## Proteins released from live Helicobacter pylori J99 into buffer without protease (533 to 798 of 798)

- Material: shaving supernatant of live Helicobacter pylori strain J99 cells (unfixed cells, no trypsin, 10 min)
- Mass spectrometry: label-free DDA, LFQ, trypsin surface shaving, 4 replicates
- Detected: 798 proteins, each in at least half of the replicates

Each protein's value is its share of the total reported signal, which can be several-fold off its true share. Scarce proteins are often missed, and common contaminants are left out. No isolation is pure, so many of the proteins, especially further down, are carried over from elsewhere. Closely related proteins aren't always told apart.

- rsmE Ribosomal RNA small subunit methyltransferase E — 68 ppm
- rsmA Ribosomal RNA small subunit methyltransferase A — 68 ppm
- orf12 Cag island protein — 68 ppm
- jhp_0104 Putative — 67 ppm
- jhp_1050 Cytosine-specific methyltransferase — 66 ppm
- hsdM_2 site-specific DNA-methyltransferase (adenine-specific) — 64 ppm
- jhp_0046 TYPE II restriction enzyme — 64 ppm
- mreB Cell shape-determining protein MreB — 62 ppm
- recN DNA repair protein RecN — 61 ppm
- minC Probable septum site-determining protein MinC — 61 ppm
- csrA Translational regulator CsrA — 60 ppm
- jhp_0545 8-amino-7-oxononanoate synthase — 59 ppm
- jhp_1344 Putative — 59 ppm
- nuoE NADH oxidoreductase I — 59 ppm
- jhp_1346 Outer membrane protein — 58 ppm
- cagM Cag island protein — 58 ppm
- exoA EXODEOXYRIBONUCLEASE — 58 ppm
- jhp_1015 UDP-4-amino-4,6-dideoxy-N-acetyl-beta-L-altrosamine transaminase — 58 ppm
- jhp_0844 FLAGELLAR BASAL-BODY/ROD/HOOKPROTEIN — 57 ppm
- jhp_0396 Putative — 57 ppm
- jhp_1435 Putative — 57 ppm, found in 3 of 4
- rsfS Ribosomal silencing factor RsfS — 56 ppm
- serB Phosphoserine phosphatase — 56 ppm
- rimO Ribosomal protein uS12 methylthiotransferase RimO — 56 ppm
- jhp_0995 Uncharacterized protein jhp_0995 — 56 ppm
- tyrA prephenate dehydrogenase — 56 ppm
- jhp_0580 Putative — 55 ppm, found in 2 of 4
- bioB Biotin synthase — 55 ppm
- jhp_0691 Putative — 55 ppm
- gppA GUANOSINE-5'-TRIPHOSPHATE,3'-DIPHOSPHATE PYROPHOSPHATASE — 54 ppm
- cfa CYCLOPOCYCLOPROPANE FATTY ACID SYNTHASE — 53 ppm
- jhp_0316 Putative — 53 ppm
- fabZ 3-hydroxyacyl-[acyl-carrier-protein] dehydratase FabZ — 53 ppm
- jhp_1130 phosphoglycolate phosphatase — 52 ppm
- miaB tRNA-2-methylthio-N(6)-dimethylallyladenosine synthase — 51 ppm
- jhp_1374 Putative — 50 ppm
- jhp_0106 Putative — 50 ppm
- dxr 1-deoxy-D-xylulose 5-phosphate reductoisomerase — 50 ppm
- nusB Transcription antitermination protein NusB — 49 ppm
- hemA Glutamyl-tRNA reductase — 48 ppm
- jhp_1350 Penicillin-binding protein activator LpoB — 48 ppm
- secA Protein translocase subunit SecA — 47 ppm
- rpsP Small ribosomal subunit protein bS16 — 47 ppm
- jhp_1370 Flagella basal body P-ring formation protein FlgA — 47 ppm
- cmoA Carboxy-S-adenosyl-L-methionine synthase — 46 ppm
- jhp_0080 Putative — 46 ppm
- murE UDP-N-acetylmuramoyl-L-alanyl-D-glutamate--2,6-diaminopimelate ligase — 45 ppm
- jhp_0382 Putative — 45 ppm
- jhp_1014 Putative — 45 ppm
- trpG Anthranilate synthase component 2 — 45 ppm
- hemG peptide chain release factor N(5)-glutamine methyltransferase — 45 ppm
- fliA RNA POLYMERASE SIGMA FACTOR (Sigma 28) — 45 ppm
- jhp_1045 beta-lactamase — 45 ppm
- uvrA UvrABC system protein A — 44 ppm
- ftsA Cell division protein FtsA — 44 ppm
- jhp_0500 Putative — 44 ppm
- murC UDP-N-acetylmuramate--L-alanine ligase — 44 ppm
- folB DIHYDRONEOPTERIN ALDOLASE — 43 ppm
- rlmN Dual-specificity RNA methyltransferase RlmN — 42 ppm
- ribD RIBOFLAVIN-SPECIFIC DEAMINASE — 42 ppm
- ispE 4-diphosphocytidyl-2-C-methyl-D-erythritol kinase — 42 ppm
- jhp_0869 Putative — 42 ppm
- rpi RIBOSE 5-PHOSPHATE ISOMERASE — 41 ppm
- rbfA Ribosome-binding factor A — 41 ppm, found in 3 of 4
- mqnD 1,4-dihydroxy-6-naphtoate synthase — 41 ppm
- jhp_0153 Putative — 40 ppm
- jhp_1358 Amino acid abc transporter, ATP-binding protein — 40 ppm, found in 3 of 4
- jhp_0875 AMINO ACID ABC TRANSPORTER, BINDING PROTEIN — 39 ppm
- jhp_0556 Vacuolating cytotoxin (VacA) paralog — 39 ppm
- psd Phosphatidylserine decarboxylase proenzyme — 39 ppm
- murA UDP-N-acetylglucosamine 1-carboxyvinyltransferase — 39 ppm
- dadA D-amino acid dehydrogenase — 39 ppm
- jhp_0237 Outer membrane protein — 38 ppm
- jhp_1356 Putative — 37 ppm
- fmt Methionyl-tRNA formyltransferase — 37 ppm
- flhF Flagellar biosynthesis protein FlhF — 37 ppm
- mqnA Chorismate dehydratase — 37 ppm
- hypD Hydrogenase expression/formation protein — 36 ppm
- der GTPase Der — 36 ppm
- jhp_0261 Putative — 36 ppm
- jhp_0950 Putative — 35 ppm
- jhp_0964 Putative — 35 ppm
- msbA Multi-drug resistance protein — 35 ppm
- jhp_0297 Putative — 34 ppm
- prmA Ribosomal protein L11 methyltransferase — 34 ppm
- clpA Chaperone protein ClpB — 34 ppm, found in 3 of 4
- jhp_1419 Uncharacterized protein jhp_1419 — 34 ppm
- kdsB 3-deoxy-manno-octulosonate cytidylyltransferase — 34 ppm
- mog Molybdopterin adenylyltransferase — 33 ppm
- jhp_0613 site-specific DNA-methyltransferase (adenine-specific) — 33 ppm
- jhp_0975 Putative — 33 ppm
- def Peptide deformylase — 32 ppm
- queA S-adenosylmethionine:tRNA ribosyltransferase-isomerase — 32 ppm
- jhp_0961 Putative — 32 ppm
- jhp_0208 Putative — 31 ppm
- jhp_1008 Outer membrane protein — 31 ppm
- jhp_1051 Putative — 31 ppm
- jhp_0756 Methyltransferase — 30 ppm
- lpxD UDP-3-O-acylglucosamine N-acyltransferase — 30 ppm
- jhp_0842 Putative — 30 ppm
- jhp_0125 Putative — 30 ppm
- trpS Tryptophan--tRNA ligase — 30 ppm
- jhp_0117 Outer membrane protein — 29 ppm, found in 2 of 4
- jhp_1355 Motility protein — 29 ppm
- hom Homoserine dehydrogenase — 29 ppm
- hyaA Hydrogenase, small subunit — 29 ppm
- frpB_3 IRON-REGULATED OUTER MEMBRANE PROTEIN — 29 ppm
- fliS Flagellar secretion chaperone FliS — 29 ppm
- jhp_0126 Putative — 29 ppm
- gmk Guanylate kinase — 29 ppm
- ffh Signal recognition particle protein — 28 ppm
- jhp_0235 ABC transporter, ATP-binding protein — 28 ppm
- jhp_0277 Putative — 27 ppm
- jhp_1084 Outer membrane protein — 27 ppm, found in 3 of 4
- queC 7-cyano-7-deazaguanine synthase — 27 ppm
- lepA Elongation factor 4 — 27 ppm
- folC FOLYLPOLYGLUTAMATE SYNTHASE — 26 ppm
- jhp_0609 UPF0763 protein jhp_0609 — 26 ppm
- jhp_0828 Putative — 26 ppm
- exbD Biopolymer transport protein ExbD — 25 ppm
- rplS Large ribosomal subunit protein bL19 — 25 ppm
- tmk Thymidylate kinase — 25 ppm
- jhp_0939 Putative — 24 ppm
- mnmE tRNA modification GTPase MnmE — 23 ppm
- jhp_0902 Putative — 23 ppm
- pyrD Dihydroorotate dehydrogenase (quinone) — 22 ppm
- jhp_0857 Outer membrane protein — 22 ppm
- jhp_1277 Putative — 22 ppm
- fliG Flagellar motor switch protein FliG — 22 ppm, found in 3 of 4
- priA Replication restart protein PriA — 21 ppm, found in 3 of 4
- jhp_0893 GTP cyclohydrolase 1 type 2 — 21 ppm
- vacA Vacuolating cytotoxin autotransporter — 21 ppm
- deoD Purine nucleoside phosphorylase DeoD-type — 21 ppm
- jhp_1113 Putative — 21 ppm, found in 3 of 4
- coaD Phosphopantetheine adenylyltransferase — 21 ppm
- ruvA Holliday junction branch migration complex subunit RuvA — 20 ppm
- jhp_1197 Putative — 20 ppm
- hsdR_2 Type I restriction enzyme endonuclease subunit — 19 ppm
- nuoB NADH-quinone oxidoreductase subunit B — 19 ppm
- jhp_0042 Putative — 19 ppm
- minD Septum site-determining protein MinD — 19 ppm
- moaC Cyclic pyranopterin monophosphate synthase — 18 ppm
- jhp_0986 Pyridoxal phosphate homeostasis protein — 18 ppm
- hypC Hydrogenase expression/formation protein — 18 ppm
- fucU Alpha-(1,3)-fucosyltransferase — 18 ppm
- jhp_0109 UPF0026 protein jhp_0109 — 17 ppm
- jhp_0399 TRANSCRIPTIONAL REGULATOR — 17 ppm
- jhp_0630 TYPE II RESTRICTION ENZYME — 17 ppm
- jhp_0933 Putative — 17 ppm, found in 3 of 4
- folK 2-amino-4-hydroxy-6-hydroxymethyldihydropteridine pyrophosphokinase — 17 ppm
- fliM Flagellar motor switch protein FliM — 17 ppm
- phnA ALKYLPHOSPHONATE UPTAKE PROTEIN — 17 ppm, found in 3 of 4
- jhp_0586 Oxidoreductase — 17 ppm
- dnaA Chromosomal replication initiator protein DnaA — 17 ppm
- jhp_0167 Abc transporter, ATP-binding protein — 16 ppm, found in 3 of 4
- jhp_0011 Putative — 16 ppm
- jhp_0549 ENDONUCLEASE III — 16 ppm, found in 3 of 4
- ftsY Signal recognition particle receptor FtsY — 16 ppm
- virB11_2 DNA transfer protein — 16 ppm
- jhp_0319 Putative — 16 ppm, found in 3 of 4
- jhp_0433 TYPE II DNA MODIFICATION ENZYME (METHYLTRANSFERASE) — 16 ppm
- rlpA Endolytic peptidoglycan transglycosylase RlpA — 16 ppm
- jhp_0270 Putative methylthiotransferase jhp_0270 — 16 ppm
- thrB Homoserine kinase — 16 ppm
- orf13/14 Cag island protein — 15 ppm
- queE 7-carboxy-7-deazaguanine synthase — 15 ppm
- jhp_0444 Neuraminyllactose-binding hemagglutinin — 15 ppm
- fliW1 Flagellar assembly factor FliW 1 — 15 ppm, found in 3 of 4
- ybeY Endoribonuclease YbeY — 15 ppm, found in 3 of 4
- fliE Flagellar hook-basal body complex protein FliE — 15 ppm
- jhp_1348 Putative — 14 ppm
- accD Acetyl-coenzyme A carboxylase carboxyl transferase subunit beta — 14 ppm
- atpC ATP synthase epsilon chain — 14 ppm
- ispA GERANYLTRANSTRANSFERASE — 14 ppm, found in 3 of 4
- dnaJ Chaperone protein DnaJ — 14 ppm
- flgE Flagellar hook protein FlgE — 14 ppm
- nadK NAD kinase — 14 ppm
- jhp_0612 Putative — 14 ppm
- cmoB tRNA U34 carboxymethyltransferase — 13 ppm
- jhp_1049 Putative — 13 ppm
- jhp_0349 Putative — 13 ppm
- jhp_0728 Putative — 13 ppm
- jhp_0650 Putative — 13 ppm
- jhp_0229 histidine kinase — 13 ppm
- recR Recombination protein RecR — 13 ppm
- cagS CAG pathogenicity island protein 13 — 12 ppm
- jhp_1352 Uncharacterized RNA pseudouridine synthase jhp_1352 — 12 ppm
- jhp_0997 Putative — 12 ppm
- jhp_0534 Putative — 12 ppm, found in 3 of 4
- tpiA Triosephosphate isomerase — 11 ppm
- cobB NAD-dependent protein deacylase — 11 ppm, found in 3 of 4
- jhp_0276 chorismate mutase — 11 ppm
- jhp_1100 Putative — 11 ppm
- jhp_0678 HIT FAMILY PROTEIN — 11 ppm
- atpF ATP synthase subunit b — 11 ppm
- prfA Peptide chain release factor 1 — 11 ppm
- truD tRNA pseudouridine synthase D — 11 ppm
- xseA Exodeoxyribonuclease 7 large subunit — 11 ppm, found in 2 of 4
- jhp_0189 Putative — 11 ppm
- jhp_0629 Methyltransferase — 11 ppm, found in 3 of 4
- jhp_0438 Outer membrane protein — 10 ppm, found in 3 of 4
- jhp_1429 ZINC-DEPENDENT ALCOHOL DEHYDROGENASE — 9.7 ppm, found in 3 of 4
- ppk Polyphosphate kinase — 9.7 ppm
- hsdS_3a TYPE I RESTRICTION ENZYME (SPECIFICITY SUBUNIT) — 9.6 ppm
- tonB Protein TonB — 9.3 ppm
- jhp_0554 Efflux transporter — 9.1 ppm
- ftsH ATP-dependent zinc metalloprotease FtsH — 8.9 ppm
- jhp_0578 Putative — 8.8 ppm, found in 3 of 4
- jhp_1068 BIOTIN ACTIVATION PROTEIN — 8.7 ppm, found in 3 of 4
- pcnB POLYNUCLEOTIDE ADENYLYLTRANSFERASE — 8.6 ppm, found in 2 of 4
- jhp_0306 phospholipase D — 8.5 ppm
- jhp_0571 Beta-lactamase — 8.1 ppm, found in 2 of 4
- jhp_0682 Uncharacterized RNA pseudouridine synthase jhp_0682 — 8.1 ppm, found in 3 of 4
- jhp_0718 Putative — 8 ppm
- jhp_0776 Putative — 8 ppm, found in 3 of 4
- rpoN RNA polymerase sigma-54 factor — 7.9 ppm, found in 2 of 4
- waaM LIPID A BIOSYNTHESIS ACYLTRANSFERASE — 7.7 ppm
- minE Cell division topological specificity factor — 7.3 ppm
- atpG ATP synthase gamma chain — 7.2 ppm
- amiA N-acetylmuramoyl-L-alanine amidase — 7.1 ppm, found in 2 of 4
- fliN Flagellar motor switch protein FliN — 6.9 ppm, found in 2 of 4
- jhp_0821 Probable iron chelatin transport ATP-binding protein jhp_0821 — 6.8 ppm
- jhp_1472 Lipoprotein — 6.7 ppm
- rpmH Large ribosomal subunit protein bL34 — 6.7 ppm
- recJ Single-stranded-DNA-specific exonuclease RecJ — 6.5 ppm, found in 2 of 4
- ubiE Demethylmenaquinone methyltransferase — 6.1 ppm
- hsdS_4 TYPE I RESTRICTION ENZYME (SPECIFICITY SUBUNIT) — 5.9 ppm
- hyaD Hydrogenase expression/formation protein — 5.8 ppm
- jhp_0418 Putative — 5.7 ppm
- dnaX DNA polymerase III subunit gamma/tau — 5.7 ppm, found in 3 of 4
- jhp_0552 Putative — 5.6 ppm
- jhp_0045 site-specific DNA-methyltransferase (adenine-specific) — 5.6 ppm, found in 2 of 4
- jhp_0390 Putative — 5.3 ppm
- fliI Flagellum-specific ATP synthase — 5.2 ppm, found in 2 of 4
- jhp_0765 Lipopolysaccharide biosynthesis protein — 5.1 ppm
- pcm Protein-L-isoaspartate O-methyltransferase — 5.1 ppm
- jhp_0320 Putative — 4.8 ppm
- jhp_0600 Outer membrane protein assembly factor BamA — 4.5 ppm
- hemH Ferrochelatase — 4.2 ppm, found in 2 of 4
- jhp_0089 Putative — 4.1 ppm
- coaE Dephospho-CoA kinase — 3.9 ppm, found in 2 of 4
- cagE Type IV secretion system protein CagE — 3.8 ppm
- tsaD tRNA N6-adenosine threonylcarbamoyltransferase — 3.7 ppm, found in 2 of 4
- pth Peptidyl-tRNA hydrolase — 3.6 ppm, found in 2 of 4
- murG UDP-N-acetylglucosamine--N-acetylmuramyl-(pentapeptide) pyrophosphoryl-undecaprenol N-acetylglucosamine transferase — 3.5 ppm, found in 2 of 4
- ruvB Holliday junction branch migration complex subunit RuvB — 3.3 ppm, found in 2 of 4
- rpsZ Small ribosomal subunit protein uS14 — 3.1 ppm
- lpxC UDP-3-O-acyl-N-acetylglucosamine deacetylase — 3 ppm, found in 2 of 4
- jhp_0502 Putative — 2.8 ppm, found in 2 of 4
- trmD tRNA (guanine-N(1)-)-methyltransferase — 2.8 ppm, found in 2 of 4
- ribF Riboflavin biosynthesis protein — 2.6 ppm, found in 2 of 4
- jhp_0932 Putative — 2.6 ppm, found in 3 of 4
- jhp_1432 OUTER MEMBRANE PROTEIN — 2.5 ppm, found in 2 of 4
- jhp_1382 Putative — 2.4 ppm, found in 2 of 4
- jhp_0075 Methyl-accepting chemotaxis protein (MCP) — 2.3 ppm, found in 3 of 4
- jhp_0424 Outer membrane protein — 2.1 ppm
- pflA FLAGELLAR FUNCTIONAL PROTEIN — 2 ppm, found in 2 of 4
- dppD DIPEPTIDE TRANSPORT SYSTEM DIPEPTIDE TRANSPORT SYSTEM ATP-BINDING PROTEIN — 1.7 ppm, found in 3 of 4
- jhp_0456 Outer membrane protein — 1.7 ppm, found in 2 of 4
- jhp_1394 Outer membrane protein — 1.6 ppm, found in 2 of 4
- jhp_0238 Outer membrane protein — 1.3 ppm, found in 3 of 4
- atpH ATP synthase F1, subunit delta — 0.97 ppm
- hopB Outer membrane protein/porin — 0.95 ppm
- fixO Cytochrome oxidase (CBB3-TYPE) — 0.7 ppm, found in 3 of 4
- jhp_1099 AMINO ACID ABC TRANSPORTER, BINDING PROTEIN — 0.29 ppm, found in 2 of 4
- jhp_0911 Putative — 0.17 ppm, found in 2 of 4